Ca1 (Carbonic anhydrase 1) in Mus musculus [P13634]

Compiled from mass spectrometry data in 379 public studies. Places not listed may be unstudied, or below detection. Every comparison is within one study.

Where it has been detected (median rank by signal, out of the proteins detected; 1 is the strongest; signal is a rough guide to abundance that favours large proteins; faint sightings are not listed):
proximal colon  #5 of 5900 (1 study)
preCFU-E bone marrow progenitors  #5 of 4400 (1 study)
cecum  #5 of 4200 (1 study)
intestinal epithelial cells  #19 of 7300 (1 study)
colon absorptive progenitor cells  #11 of 1600 (1 study)
preMegE bone marrow progenitors  #22 of 4200 (1 study)
large intestine  #30 of 7300 (1 study)
colon contents  #3 of 21 (1 study)
pelvis  #53 of 6100 (1 study)
cecal contents (microbial community with Mus musculus)  #29 of 1800 (1 study)
colon enterocytes  #29 of 1500 (1 study)
distal colon  #65 of 6000 (1 study)
colon crypt stem cells  #36 of 1600 (1 study)
forearm bone  #75 of 6400 (1 study)
colon epithelial cells  #87 of 5800 (4 studies, 20 to 180)
LSK hematopoietic stem and progenitor cells  #53 of 1500 (1 study)
bone marrow  #71 of 2600 (5 studies, 41 to 100)
femur  #86 of 3700 (2 studies, 49 to 120)
colon  #82 of 3300 (12 studies, middle half 43 to 100)
calvaria  #110 of 4600 (1 study)
colonic mucus  #63 of 1500 (1 study)
lineage-negative bone marrow cells  #110 of 4000 (1 study)
spleen  #160 of 6600 (11 studies, middle half 90 to 510)
neuroblastoma tumor  #230 of 8200 (2 studies, 200 to 260)
reticulocytes  #120 of 2000 (1 study)
feces (Mus musculus with microbial community)  #41 of 170 (1 study)
gonadal adipose tissue  #280 of 6400 (1 study)
urine  #86 of 580 (7 studies, 40 to 160)
intestinal dendritic cells  #88 of 580 (1 study)
intestinal crypts  #270 of 4100 (1 study)
feces  #140 of 990 (1 study)
mammary xenograft tumor (Homo sapiens with Mus musculus)  #490 of 8100 (1 study)
colon (Mus musculus with Citrobacter rodentium)  #380 of 4700 (1 study)
colon secretory progenitor cells  #200 of 1100 (1 study)
lung  #440 of 5000 (19 studies, middle half 200 to 920)
preosteoclasts  #470 of 5600 (1 study)
visceral adipose tissue  #510 of 6300 (2 studies, 430 to 580)
subcutaneous white adipose tissue  #500 of 6100 (3 studies, 290 to 610)
epididymal white adipose tissue  #450 of 4800 (5 studies, 230 to 880)
colon tuft cells  #190 of 830 (1 study)
ascites  #260 of 1500 (2 studies, 240 to 290)
small mesenteric artery  #240 of 1100 (1 study)
colon epithelium (Mus musculus with Citrobacter rodentium)  #650 of 6300 (1 study)
subcutaneous adipose tissue  #660 of 6200 (2 studies, 560 to 770)
heart infarct border zone  #460 of 2900 (1 study)
blood plasma (Mus musculus with Candida albicans)  #190 of 450 (1 study)
aorta  #460 of 2800 (6 studies, 67 to 2600)
blood serum  #260 of 840 (3 studies, 220 to 310)
right ventricle  #640 of 4800 (4 studies, 340 to 2000)
bone marrow stromal cells  #260 of 800 (1 study)
left ventricle  #660 of 4700 (6 studies, 450 to 1000)
intestine  #860 of 7800 (2 studies, 76 to 1600)
blood plasma  #220 of 490 (15 studies, middle half 170 to 270)
adipose tissue  #810 of 6500 (1 study)
brown adipose tissue  #700 of 4300 (11 studies, middle half 510 to 920)
right atrium  #800 of 5500 (2 studies, 270 to 1300)
heart  #660 of 3500 (32 studies, middle half 360 to 1200)
feces (microbial community with Mus musculus)  #250 of 500 (4 studies, 60 to 360)
pancreas  #950 of 7000 (3 studies, 640 to 2000)
thoracic aorta  #800 of 4400 (2 studies, 230 to 1400)
left atrium  #890 of 5300 (2 studies, 310 to 1500)
gastrocnemius muscle  #740 of 3400 (4 studies, 440 to 1400)
rectus femoris muscle  #670 of 2700 (1 study)
soleus muscle  #890 of 4500 (6 studies, 520 to 1600)
gonadal white adipose tissue  #450 of 1000 (1 study)
middle cerebral artery  #460 of 1100 (1 study)
cerebrospinal fluid  #420 of 880 (4 studies, 340 to 580)
cochlea  #540 of 1300 (1 study)
synovial fluid  #670 of 2000 (1 study)
tibialis anterior muscle  #850 of 2800 (1 study)
tendon  #880 of 3000 (2 studies, 480 to 1300)
muscle-tendon junction  #970 of 3400 (1 study)
kidney  #1200 of 4900 (20 studies, middle half 790 to 1500)
cecal microbiota (microbial community with Mus musculus)  #1300 of 5900 (1 study)
CD4+ T cells  #1500 of 7100 (4 studies, 430 to 4000)
quadriceps muscle  #1200 of 4200 (2 studies, 370 to 2000)
submandibular gland  #1100 of 3900 (1 study)
splenic red pulp macrophages  #1500 of 6400 (1 study)
cerebral microvessels  #880 of 2300 (1 study)
hypothalamus  #1400 of 6200 (6 studies, 1200 to 2100)
nucleus pulposus  #1200 of 4300 (1 study)
brain endothelial cells  #1000 of 3100 (3 studies, 160 to 2800)
skeletal muscle  #1100 of 3300 (11 studies, middle half 670 to 1900)
gonadal white adipocytes  #1700 of 7600 (1 study)
cardiomyocytes  #1400 of 5500 (1 study)
liver  #1400 of 4800 (75 studies, middle half 990 to 1700)
heart left ventricle  #1100 of 3200 (6 studies, 400 to 1400)
muscle  #1200 of 3500 (2 studies, 650 to 1800)
sperm  #1300 of 3800 (2 studies, 1100 to 1500)
forepaw  #900 of 1800 (1 study)
thymus  #2000 of 7900 (2 studies, 1600 to 2400)
nucleus accumbens  #1700 of 5400 (1 study)
ileum  #1900 of 6100 (1 study)
circle of Willis  #1600 of 4000 (1 study)
spinal cord  #1500 of 3400 (4 studies, 1100 to 1900)
diaphragm  #2000 of 6100 (1 study)
sublingual gland  #1600 of 3900 (1 study)
sciatic nerve  #2100 of 6700 (4 studies, 1000 to 3200)
skin  #1200 of 2200 (2 studies, 720 to 1700)
lung tumor  #1900 of 5000 (2 studies, 1200 to 2500)
blood myeloid cells  #2100 of 6000 (1 study)
olfactory bulb  #1500 of 2800 (1 study)
cerebral cortex  #2200 of 6600 (5 studies, 1800 to 3800)
cerebellum  #1900 of 4800 (6 studies, 830 to 4300)
kidney (Mus musculus with Mouse kidney parvovirus)  #1300 of 2100 (1 study)
ovary  #2200 of 5900 (1 study)
pancreatic ductal adenocarcinoma xenograft (Homo sapiens with Mus musculus)  #1500 of 2800 (1 study)
paw skin  #2300 of 6900 (2 studies, 2100 to 2600)
ear dermis  #1300 of 2000 (1 study)
saliva  #1500 of 2700 (1 study)
hematopoietic stem cells  #2200 of 5100 (2 studies, 290 to 4200)
blood basophils  #1900 of 3700 (1 study)
brain  #2300 of 5400 (21 studies, middle half 1500 to 3000)
hippocampus  #2300 of 4800 (17 studies, middle half 1700 to 2900)
small intestine  #2500 of 6000 (2 studies, 2200 to 2900)
dorsal root ganglion  #3200 of 8800 (2 studies, 2400 to 3900)
blood progenitor cells  #3400 of 8300 (1 study)
prefrontal cortex  #3000 of 5600 (2 studies, 2300 to 3600)
thalamus  #3800 of 8800 (1 study)
stomach  #3600 of 7400 (2 studies, 2000 to 5200)
glomeruli  #4400 of 9700 (1 study)
jejunum  #3900 of 7600 (2 studies, 2200 to 5700)
peritoneal exudate cells  #3100 of 4700 (1 study)
striatum  #3400 of 5100 (3 studies, 3000 to 4300)
kidney tubules  #3800 of 6600 (1 study)
midbrain  #3500 of 5100 (1 study)
testis  #4300 of 7200 (4 studies, 2900 to 6600)
bone marrow inflammatory monocytes  #4600 of 6700 (1 study)

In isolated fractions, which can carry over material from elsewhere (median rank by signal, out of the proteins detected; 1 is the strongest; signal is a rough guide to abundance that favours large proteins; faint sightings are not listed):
blood serum, VLDL  #80 of 960 (1 study)
lung, soluble fraction  #120 of 1900 (1 study)
lung, insoluble fraction  #200 of 2000 (1 study)
feces, extracellular proteins (Mus musculus with microbial community)  #98 of 370 (1 study)
blood serum, HDL  #130 of 610 (1 study)
gonadal white adipocytes, culture medium  #630 of 6900 (1 study)
kidney, nuclear extract  #680 of 7200 (1 study)
lung, nuclear extract  #980 of 7400 (1 study)
bone marrow neutrophils, neutrophil extracellular traps  #1000 of 4600 (1 study)
cerebral cortex, cytosol  #1600 of 8200 (1 study)
heart, membranes  #1300 of 4900 (1 study)
liver, cytoplasm  #1700 of 6600 (1 study)

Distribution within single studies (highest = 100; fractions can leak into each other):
lung 100, spleen 11
tendon 100, skeletal muscle 68, muscle-tendon junction 24
microglia 100
kidney 100, liver 77, brain 31
large intestine 100, bone marrow 43, spleen 37, heart 35, down to small intestine 1
sciatic nerve 100, paw skin 55, dorsal root ganglion 49, dorsal spinal cord 33

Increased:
caloric restriction vs control diet, in blood plasma of UM-HET3 mice: 1.6-fold (n=26)
5 days after Trypanosoma brucei brucei infection vs before infection, in control Black mice, in blood plasma of C57BL/6 (Black) mice: 3.5-fold (n=4)
5 days after Trypanosoma brucei brucei infection vs before infection, in haptoglobin-knockout mice, in blood plasma of haptoglobin-knockout mice: 6-fold (n=4)
12 weeks high-fat diet vs chow diet, in wild type, in brown adipose tissue of mice: 1.4-fold (n=4)
DSS-induced colitis vs healthy control, in colon of adult C57BL/6 mice: 1.9-fold (n=2)
RDEB vs wild type, 3-4 weeks old, in forepaws of mice: 2.8-fold (n=3)
COX10 knockout vs wild type, in gastrocnemius muscle of adult male mice: 2.1-fold (n=3)
CCl4 vs olive oil control, in liver of male C57BL/6 mice: 1.7-fold (n=3)
IMT vs vehicle, both on a chow diet, in liver tissue of adult male C57BL/6N mice on a chow diet: 1.8-fold (n=3)
14-week-old vs 4-week-old females, in paw skin (dermis and epidermis) of C57BL/6J mice: 2.8-fold (n=4)
14-week-old vs 4-week-old females, in sciatic nerve of C57BL/6J mice: 2.9-fold (n=3)
cold (5 °C) vs thermoneutral (30 °C), 3 weeks, in subcutaneous white adipose tissue of male C57BL/6J mice: 1.5-fold (n=5)
Mov10l1 conditional knockout vs littermate control, in testes of adult mice: 2-fold (n=5)

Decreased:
high-fat diet vs regular chow diet, 6 months, in aorta of Ldlr-deficient mice: 2.4-fold (n=4)
12 days after Trypanosoma brucei brucei infection vs before infection, in haptoglobin-knockout mice, in blood plasma of haptoglobin-knockout mice: 3.1-fold (n=3)
GATA-2 -77 enhancer mutant vs wild type, in FACS-sorted blood progenitor cells from mice: 39-fold (n=3)
CD3/CD28 stimulation for 48 h vs not stimulated, Foxk1 knockout, in CD8+ T cells from wild-type mice: 2.8-fold (n=4)
neonatal vs normal-hearing adult, in cochleae of male BALB/c mice vs cochleae of adult male BALB/c mice: quantified only in Normal adult (n=3)
wild-type C. rodentium-attached cells (6 dpi) vs uninfected, in EpCAM+ colonic epithelial cells sorted from distal colon of C57BL/6 mice: 10-fold (n=3)
CRM12 C. rodentium-attached cells (6 dpi) vs uninfected, in EpCAM+ colonic epithelial cells sorted from distal colon of C57BL/6 mice: 7.6-fold (n=3)
8 weeks high-fat diet vs 8 weeks regular chow, in epididymal visceral white adipose tissue of mice: 3.6-fold (n=5)
4 weeks high-fat diet then 4 weeks chow vs 8 weeks regular chow, in epididymal visceral white adipose tissue of mice: 2.9-fold (n=5)
medium from Atg7 knockout adipocytes vs medium from wild type adipocytes, both on high-fat diet, in medium conditioned for 24 h by gonadal white adipose tissue adipocytes from high-fat-diet-fed mice: 3-fold (n=4)
wild-type Citrobacter rodentium infection vs uninfected, in intestinal epithelial cells isolated from the colon of mice: 1.3-fold (n=2)
ischemia-reperfusion injury vs sham, both on methionine-deprived diet, in kidney of male mice: 1.6-fold (n=3)
late 1-cell embryo vs MII oocyte, in mouse oocytes and preimplantation embryos: 5.6-fold (n=3)
NPLC0393 vs no NPLC0393, both with CCl4, in liver of male C57BL/6 mice: 1.6-fold (n=3)
4 weeks vs 1 week of age, in liver of C57BL/6J mice: 2.3-fold (n=10)
hepatocyte Tsc1 knockout vs wild type, in livers of adult female mice after 24 h fasting: 2-fold (n=4)
hepatocyte Tsc1 knockout with RagA GTP vs wild type, in livers of adult female mice after 24 h fasting: 4-fold (n=4)
bleomycin-induced fibrosis at day 28 vs healthy day 0, in lung tissue of mice: 1.6-fold (n=4)
24 h 2D culture of primary hepatocytes vs whole liver, in primary hepatocytes isolated from liver of adult male C57BL/6NTac mice and 2D-cultured vs liver of adult male C57BL/6NTac mice: quantified only in Liver (n=8)
treated vs untreated, in proximal colon of mice: 1.9-fold (n=8)
Ube2h conditional knockout (Vav1-Cre) vs wild type, in sorted blood reticulocytes of mice: 1.5-fold (n=3)
Maea conditional knockout (Vav1-Cre) vs wild type, in sorted blood reticulocytes of mice: 1.9-fold (n=2)
8 weeks vs 4 weeks of age, in spleen of C57BL/6J mice: 1.8-fold (n=10)

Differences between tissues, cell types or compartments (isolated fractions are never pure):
secretory progenitors and deep crypt secretory cells vs stem cells, in Mus musculus: 4.3-fold lower (n=3)
distal vs proximal colon epithelium, in Mus musculus: 5.1-fold lower (n=4)
kidney vs brain, in Mus musculus: 3.2-fold higher (n=2)
kidney vs liver, ZT4, in Mus musculus nuclear extract: 19-fold higher (n=3)
kidney vs liver, ZT7, in Mus musculus nuclear extract: 9.5-fold higher (n=3)
left atrium vs left ventricle, in heart tissue of mice: 2.1-fold higher (n=3)
liver vs brain, in Mus musculus: 2.5-fold higher (n=2)
lung vs liver, ZT7, in Mus musculus nuclear extract: 17-fold higher (n=3)
lung vs liver, ZT10, in Mus musculus nuclear extract: 15-fold higher (n=3)
preCFU-E vs preMegE, both wild type, in Mus musculus: 3-fold higher (n=3)
right atrium vs right ventricle, in heart tissue of mice: 2.1-fold higher (n=3)
tendon vs muscle-tendon junction, in soleus muscle of mice, dissected into parts: 3.8-fold higher (n=4)
thymus vs spleen, in Mus musculus: quantified only in spleen (n=3)